Homo sapiens Catalase (CAT) (entries 1 to 280 of 1404)

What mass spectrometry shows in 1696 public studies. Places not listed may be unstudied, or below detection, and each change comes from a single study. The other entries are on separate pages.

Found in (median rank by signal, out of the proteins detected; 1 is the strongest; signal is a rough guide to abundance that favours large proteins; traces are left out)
* bone marrow leukemic blasts — rank 6 of 2200 (1 study)
* peripheral blood leukocytes — rank 9 of 4100 (1 study)
* vertebra — rank 15 of 5700 (1 study)
* pelvis — rank 18 of 5400 (1 study)
* reticulocytes — rank 9 of 1200 (1 study)
* leukemic stem/progenitor cells — rank 27 of 7800 (1 study)
* bone marrow reticulocytes — rank 13 of 1700 (1 study)
* red blood cells — rank 8 of 480 (8 studies, middle half 7 to 9)
* AML blasts — rank 26 of 5800 (2 studies, 9 to 43)
* Mono-Mac-6 cells — rank 28 of 6000 (1 study)
* CD34+ hematopoietic stem/progenitor cells — rank 31 of 7000 (1 study)
* bone marrow — rank 24 of 3800 (2 studies, 13 to 35)
* PLB-985 cells — rank 30 of 5900 (1 study)
* BT12 cells — rank 21 of 2400 (1 study)
* MM6 cells — rank 34 of 5900 (1 study)
* skull bone marrow — rank 31 of 4300 (1 study)
* thrombus — rank 22 of 1800 (2 studies, 13 to 30)
* CD34+ bone marrow cells — rank 33 of 4100 (1 study)
* peripheral blood leukemia cells — rank 40 of 5600 (3 studies, 31 to 45)
* EOL-1 cells — rank 42 of 5900 (1 study)
* pelvis bone marrow — rank 41 of 5500 (1 study)
* vertebra bone marrow — rank 41 of 5400 (1 study)
* liver — rank 38 of 4700 (21 studies, middle half 28 to 45)
* hepatocytes — rank 34 of 3500 (7 studies, 23 to 71)
* lymph node perfusate — rank 22 of 1500 (1 study)
* low-density neutrophils — rank 35 of 3200 (1 study)
* cerebral thrombus — rank 15 of 530 (1 study)
* primary hepatocytes — rank 46 of 4900 (3 studies, 42 to 83)
* peripheral blood AML blasts — rank 51 of 5500 (1 study)
* blood — rank 25 of 950 (3 studies, 16 to 130)
* acute myeloid leukemia cells — rank 54 of 4300 (1 study)
* TEX cells — rank 68 of 6800 (1 study)
* MUTZ-3 cells — rank 63 of 4200 (1 study)
* alveoli — rank 37 of 1400 (1 study)
* sweat — rank 30 of 920 (2 studies, 28 to 33)
* SKM-1 cells — rank 79 of 6000 (1 study)
* blood neutrophils — rank 62 of 3500 (10 studies, middle half 48 to 84)
* mobilized peripheral blood CD34+ cells — rank 97 of 8300 (1 study)
* mammary xenograft tumor (Homo sapiens with Mus musculus) — rank 96 of 8100 (1 study)
* neutrophils — rank 60 of 2900 (5 studies, 30 to 540)
* mural thrombus — rank 47 of 1700 (1 study)
* tubulointerstitium — rank 41 of 1300 (1 study)
* metastatic pancreatic ductal adenocarcinoma tumor — rank 97 of 7000 (1 study)
* imBMEP-A cells — rank 69 of 3500 (1 study)
* OCI-AML5 cells — rank 91 of 5900 (1 study)
* ML-2 cells — rank 92 of 5800 (1 study)
* THP-1 cells (Homo sapiens with Semliki Forest virus) — rank 87 of 4900 (1 study)
* monocytes — rank 68 of 2900 (4 studies, 58 to 140)
* hepatocyte spheroids — rank 71 of 3200 (3 studies, 47 to 82)
* PL-21 cells — rank 97 of 5700 (1 study)
* monocytes (Homo sapiens with Zika virus) — rank 69 of 2800 (1 study)
* THP-1 macrophages (Homo sapiens with Vaccinia virus) — rank 110 of 7200 (1 study)
* epithelium overlying fibroblastic foci — rank 68 of 2500 (1 study)
* skin epidermis — rank 21 of 240 (1 study)
* OCI-AML2 cells — rank 100 of 5200 (2 studies, 94 to 100)
* ME-1 cells — rank 110 of 5800 (1 study)
* leukocytes — rank 42 of 880 (1 study)
* Hep3B2.1-7 cells — rank 120 of 6600 (1 study)
* U1 cells (Homo sapiens with Human immunodeficiency virus 1) — rank 120 of 6400 (1 study)
* subcutaneous adipose tissue — rank 82 of 3100 (4 studies, 23 to 140)
* peripheral blood mononuclear cells — rank 120 of 5900 (5 studies, 94 to 280)
* pancreatic stroma — rank 70 of 2000 (1 study)
* small airway — rank 81 of 2600 (1 study)
* synovial membrane — rank 140 of 7000 (1 study)
* U937 cells — rank 120 of 5400 (6 studies, 91 to 190)
* THP-1 cells — rank 110 of 4200 (18 studies, middle half 69 to 200)
* white blood cells — rank 76 of 2100 (2 studies, 32 to 120)
* 3D bone model — rank 97 of 3300 (1 study)
* honeycomb cyst airway — rank 100 of 3500 (1 study)
* visceral adipose tissue — rank 80 of 2300 (3 studies, 24 to 96)
* HL-60 cells — rank 110 of 4600 (6 studies, 36 to 200)
* bile — rank 76 of 2000 (2 studies, 14 to 140)
* prostate tumor orthograft (Homo sapiens with Mus musculus) — rank 93 of 3000 (1 study)
* mature monocyte-derived dendritic cells (Homo sapiens with human herpesvirus 1) — rank 110 of 3800 (1 study)
* kidney — rank 90 of 2700 (10 studies, middle half 80 to 120)
* skull — rank 110 of 4200 (2 studies, 13 to 210)
* NCI-H292 cells — rank 79 of 2000 (1 study)
* adipocytes — rank 110 of 3700 (2 studies, 93 to 120)
* naive B cells — rank 100 of 3300 (2 studies, 59 to 140)
* spleen — rank 100 of 3200 (1 study)
* intracranial artery — rank 37 of 420 (1 study)
* mature monocyte-derived dendritic cells — rank 110 of 3800 (1 study)
* sonicate fluid — rank 79 of 1900 (2 studies, 42 to 120)
* head and neck squamous cell carcinoma tumor — rank 180 of 9200 (1 study)
* gingival crevicular fluid — rank 57 of 880 (1 study)
* kidney tubules — rank 140 of 5000 (1 study)
* vertebral bone marrow — rank 54 of 760 (1 study)
* stratum corneum — rank 84 of 1800 (2 studies, 22 to 140)
* liver spheroids — rank 120 of 3700 (2 studies, 100 to 140)
* small intestine epithelium — rank 61 of 890 (1 study)
* uterine fluid — rank 100 of 2400 (1 study)
* gingival crevicular fluid (Homo sapiens with microbial community) — rank 100 of 2500 (1 study)
* OCI-AML3 cells — rank 140 of 4300 (3 studies, 120 to 470)
* meninges — rank 110 of 2800 (2 studies, 100 to 120)
* platelets — rank 120 of 3100 (7 studies, 75 to 190)
* LOUCY cells — rank 130 of 3600 (1 study)
* NALM-6 cells — rank 190 of 8100 (1 study)
* kidney tubulointerstitium — rank 180 of 6800 (1 study)
* monocyte-derived mature dendritic cells — rank 140 of 3900 (1 study)
* monocyte-derived mature dendritic cells (Homo sapiens with Human alphaherpesvirus 1) — rank 140 of 3900 (1 study)
* MV4-11 cells — rank 180 of 6300 (6 studies, 51 to 250)
* enteroids — rank 180 of 6300 (1 study)
* monocyte-derived mature dendritic cells (Homo sapiens with Human alphaherpesvirus 2) — rank 140 of 3900 (1 study)
* lung alveoli — rank 96 of 1700 (1 study)
* inner limiting membrane — rank 62 of 670 (1 study)
* drain fluid — rank 93 of 1500 (1 study)
* mature monocyte-derived dendritic cells (Homo sapiens with human herpesvirus 2) — rank 150 of 3800 (1 study)
* SIG-M5 cells — rank 190 of 5800 (1 study)
* vertebral bone — rank 48 of 360 (1 study)
* induced hepatocytes — rank 200 of 5900 (1 study)
* Huh7 cells (Homo sapiens with MERS coronavirus) — rank 210 of 6900 (1 study)
* cerebral arteries — rank 53 of 430 (1 study)
* liver metastasis — rank 220 of 7000 (1 study)
* monocyte-derived dendritic cells — rank 120 of 2100 (1 study)
* UT-7 cells — rank 200 of 5900 (1 study)
* intervertebral disc — rank 100 of 1400 (1 study)
* liver microtissues — rank 99 of 1300 (1 study)
* hematopoietic stem cells — rank 160 of 3500 (1 study)
* Kasumi-1 cells — rank 190 of 4500 (3 studies, 120 to 280)
* SET-2 cells — rank 220 of 5900 (1 study)
* endometrial organoids — rank 91 of 1100 (1 study)
* B cells — rank 150 of 2900 (3 studies, 130 to 810)
* anterior lens capsule — rank 210 of 5500 (1 study)
* lung adenocarcinoma cells — rank 220 of 5600 (3 studies, 210 to 640)
* HepAD38 cells — rank 190 of 4400 (1 study)
* intestinal epithelial cell monolayers — rank 210 of 5500 (1 study)
* differentiated neurons — rank 160 of 3200 (1 study)
* brown adipocytes — rank 160 of 3100 (1 study)
* gastric tumor stroma — rank 120 of 1500 (1 study)
* pericytes — rank 240 of 6500 (1 study)
* infected red blood cells (Plasmodium falciparum with Homo sapiens) — rank 130 of 1900 (1 study)
* THP-1 macrophages — rank 170 of 3200 (11 studies, middle half 130 to 210)
* bronchoalveolar lavage fluid — rank 130 of 1800 (5 studies, 40 to 220)
* MDA-MB-468 cells — rank 210 of 4800 (4 studies, 48 to 420)
* surgical drain fluid — rank 130 of 1700 (1 study)
* pericytes (Homo sapiens with Severe acute respiratory syndrome coronavirus 2) — rank 260 of 6500 (1 study)
* fingerprint skin — rank 24 of 57 (1 study)
* colon goblet cells — rank 260 of 6800 (1 study)
* trigeminal ganglion — rank 150 of 2300 (1 study)
* proximal tubular epithelial cells — rank 260 of 6400 (1 study)
* NB4 cells — rank 230 of 4900 (2 studies, 160 to 300)
* adrenal gland — rank 260 of 6300 (3 studies, 220 to 330)
* exocrine pancreas parenchyma — rank 160 of 2500 (1 study)
* dermis — rank 160 of 2300 (3 studies, 98 to 500)
* ileum — rank 200 of 3500 (1 study)
* MOLM-13 cells — rank 230 of 4800 (4 studies, 54 to 710)
* pericytes (Homo sapiens with Human immunodeficiency virus 1 with Severe acute respiratory syndrome coronavirus 2) — rank 270 of 6500 (1 study)
* lymph — rank 53 of 250 (1 study)
* sputum — rank 100 of 960 (5 studies, 31 to 540)
* gastric tumor tissue — rank 130 of 1500 (1 study)
* bronchoalveolar lavage fluid (Homo sapiens with Severe acute respiratory syndrome coronavirus 2) — rank 92 of 720 (1 study)
* RS4;11 cells — rank 260 of 5800 (1 study)
* jejunal enterocytes — rank 270 of 6200 (1 study)
* AML cells — rank 270 of 5800 (4 studies, 30 to 710)
* wound fluid — rank 98 of 750 (1 study)
* RMG-1 cells — rank 180 of 2500 (1 study)
* feces (microbial community with Homo sapiens) — rank 140 of 1600 (1 study)
* kidney stone — rank 73 of 400 (1 study)
* intermediate monocytes — rank 240 of 4100 (1 study)
* metastatic tumor — rank 170 of 2100 (1 study)
* lung tumor — rank 260 of 4700 (5 studies, 160 to 1700)
* LS1034 cells — rank 330 of 7900 (1 study)
* K029A cells — rank 300 of 6600 (1 study)
* internal thoracic artery endothelial cells — rank 210 of 3000 (1 study)
* pleura — rank 290 of 5500 (1 study)
* pancreatic duct-like organoids — rank 250 of 4200 (1 study)
* jejunal mucosa — rank 310 of 6400 (1 study)
* Hs 766T cells — rank 190 of 2400 (2 studies, 100 to 280)
* Huh7 cells (Homo sapiens with SARS coronavirus) — rank 310 of 6500 (1 study)
* thyroid gland — rank 250 of 4000 (3 studies, 120 to 340)
* colon mucosa — rank 240 of 3700 (4 studies, 200 to 280)
* pancreatic β-like cell spheroids — rank 190 of 2400 (1 study)
* sural nerve — rank 120 of 920 (1 study)
* placental villi — rank 230 of 3200 (1 study)
* epidermis — rank 150 of 1400 (6 studies, 38 to 960)
* lung airway cells — rank 160 of 1500 (1 study)
* A-498 cells — rank 300 of 5300 (2 studies, 280 to 310)
* skin — rank 170 of 1800 (15 studies, middle half 130 to 280)
* prostate tumor xenograft — rank 160 of 1500 (1 study)
* abdominal aorta — rank 100 of 600 (1 study)
* Burkitt lymphoma tumor — rank 290 of 4900 (1 study)
* HEL92.1.7 cells — rank 320 of 5800 (1 study)
* nasal epithelium ALI culture — rank 270 of 4300 (1 study)
* nasal secretions — rank 160 of 1400 (1 study)
* mesangial cells — rank 340 of 6800 (1 study)
* placental villi (Homo sapiens with Zika virus) — rank 240 of 3200 (1 study)
* EBC-1 cells — rank 300 of 5000 (2 studies, 87 to 500)
* lung — rank 220 of 2900 (10 studies, middle half 110 to 510)
* skeletal muscle fibers — rank 200 of 2200 (7 studies, 140 to 440)
* carotid atherosclerotic plaque — rank 230 of 3000 (2 studies, 140 to 320)
* medulloblastoma tumor — rank 380 of 8300 (1 study)
* left atrium — rank 310 of 5300 (1 study)
* HepaRG cells — rank 200 of 2200 (3 studies, 84 to 260)
* epiretinal membrane — rank 140 of 1200 (1 study)
* patient-derived tumoroids — rank 350 of 6600 (1 study)
* glomeruli — rank 120 of 790 (5 studies, 31 to 130)
* LNCaP cells — rank 310 of 5000 (8 studies, middle half 190 to 460)
* BJ fibroblasts — rank 220 of 2500 (1 study)
* SNU-423 cells — rank 360 of 6600 (1 study)
* glomerulus — rank 180 of 1600 (6 studies, 66 to 280)
* umbilical cord blood — rank 200 of 2200 (1 study)
* brain capillary — rank 87 of 390 (1 study)
* blood platelets — rank 220 of 2600 (4 studies, 170 to 1400)
* mammary gland — rank 140 of 950 (1 study)
* colon — rank 260 of 3500 (8 studies, middle half 210 to 470)
* myocardium — rank 240 of 2800 (1 study)
* saliva — rank 110 of 640 (14 studies, middle half 93 to 180)
* colon submucosa/wall — rank 240 of 3000 (1 study)
* bone marrow stromal stem cells — rank 270 of 3700 (1 study)
* MD55A3 cells — rank 400 of 7700 (1 study)
* peritoneum — rank 81 of 320 (1 study)
* nasal epithelium ALI culture (Homo sapiens with Severe acute respiratory syndrome coronavirus 2) — rank 300 of 4300 (1 study)
* ReN-derived astrocytes — rank 220 of 2300 (1 study)
* colorectal cancer organoids — rank 310 of 4600 (4 studies, 260 to 1400)
* medulloblastoma — rank 400 of 7700 (2 studies, 370 to 440)
* lymph node — rank 210 of 2000 (1 study)
* fibroblastic foci — rank 210 of 2000 (2 studies, 170 to 250)
* adrenal medulla — rank 230 of 2400 (1 study)
* OECM-1 cells — rank 390 of 6700 (1 study)
* OCI cells — rank 260 of 2900 (1 study)
* mitral valve — rank 210 of 1900 (2 studies, 200 to 220)
* colon organoids — rank 280 of 3300 (3 studies, 270 to 660)
* N/TERT-1 keratinocytes — rank 400 of 6900 (1 study)
* coronary artery — rank 150 of 880 (1 study)
* urinary bladder — rank 270 of 3100 (2 studies, 140 to 410)
* circulating osteoprogenitor cells — rank 260 of 2900 (1 study)
* maternal-fetal contact region — rank 180 of 1200 (1 study)
* intestine — rank 250 of 2400 (2 studies, 150 to 340)
* thoracic aorta — rank 420 of 6800 (1 study)
* KBM-7 cells — rank 440 of 7500 (1 study)
* KARPAS-45 cells — rank 300 of 3400 (1 study)
* cervical squamous cell carcinoma cells — rank 410 of 6300 (1 study)
* bladder cancer cell lines — rank 360 of 4900 (1 study)
* thyroid — rank 230 of 1900 (3 studies, 180 to 700)
* soleus muscle — rank 360 of 4700 (2 studies, 350 to 370)
* kidney cortex — rank 300 of 3100 (3 studies, 110 to 580)
* tumor-associated macrophages — rank 360 of 4700 (2 studies, 250 to 480)
* macrophages — rank 320 of 3600 (2 studies, 250 to 400)
* colorectal tumor — rank 340 of 4000 (5 studies, 220 to 680)
* GSC456 glioblastoma stem cells — rank 460 of 7000 (1 study)
* meningioma — rank 180 of 1100 (3 studies, 98 to 280)
* THP-1 cells (Homo sapiens with Mycobacterium marinum) — rank 300 of 3100 (1 study)
* TT cells — rank 500 of 8100 (1 study)
* jejunal enteroids — rank 450 of 6700 (1 study)
* duodenum — rank 200 of 1300 (2 studies, 140 to 260)
* LNCaP AI cells — rank 450 of 6700 (1 study)
* ileal surface epithelium — rank 180 of 1100 (1 study)
* T-ALL cells — rank 380 of 4800 (2 studies, 200 to 570)
* monocyte-derived macrophages — rank 350 of 3900 (10 studies, middle half 260 to 370)
* kidney perfusate — rank 99 of 310 (1 study)
* pancreatic tumor — rank 280 of 2600 (3 studies, 260 to 630)
* glioblastoma tumor — rank 320 of 3100 (1 study)
* OVCAR-3 cells — rank 490 of 7300 (3 studies, 290 to 1100)
* right atrial appendage — rank 360 of 3900 (1 study)
* right atrium — rank 420 of 5200 (2 studies, 350 to 480)
* neuroepithelial stem cells — rank 330 of 3200 (1 study)
* nasal mucosa — rank 290 of 2400 (2 studies, 230 to 340)
* SeAx cells — rank 350 of 3500 (1 study)
* D283 Med cells — rank 580 of 9600 (1 study)
* peripheral nerve — rank 130 of 450 (1 study)
* NUGC cells — rank 280 of 2200 (1 study)
* fibroblasts (Homo sapiens with Human betaherpesvirus 5) — rank 500 of 6900 (1 study)
* melanoma — rank 520 of 7300 (3 studies, 310 to 920)
* breast — rank 290 of 2300 (6 studies, 140 to 410)
* BT-20 cells — rank 470 of 6000 (2 studies, 400 to 540)
* MDA-MB-231-LM2 cells — rank 460 of 5600 (1 study)
* adipose tissue mast cells — rank 330 of 3000 (1 study)
* ascending colon — rank 290 of 2300 (1 study)
* mature scar — rank 230 of 1400 (1 study)
* transplanted colon organoids — rank 420 of 4700 (1 study)
* retinal pigment epithelium — rank 520 of 7100 (1 study)
* PC-3 cells — rank 480 of 5800 (10 studies, middle half 410 to 770)
* skin-derived mast cells — rank 410 of 4100 (1 study)
* Hs68 cells — rank 220 of 1200 (1 study)
* melanoma tumor — rank 330 of 2700 (1 study)
* ovarian tumor — rank 550 of 7300 (3 studies, 420 to 700)
* C3A cells — rank 380 of 3400 (1 study)
* KYSE-270 cells — rank 590 of 8300 (1 study)
* gastric cancer cell lines — rank 560 of 7500 (1 study)
* astrocytes (Homo sapiens with Human immunodeficiency virus 1 with Severe acute respiratory syndrome coronavirus 2) — rank 490 of 5600 (1 study)